Danio rerio transthyretin (prealbumin, amyloidosis type I) (ttr)

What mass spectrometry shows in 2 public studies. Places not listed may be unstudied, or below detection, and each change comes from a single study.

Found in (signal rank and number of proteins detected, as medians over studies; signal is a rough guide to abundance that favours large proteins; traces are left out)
- gastrointestinal tract [#980 of 1700 (1 study)]
- atrium [#3200 of 5300 (1 study)]
- ventricle [#3400 of 5000 (1 study)]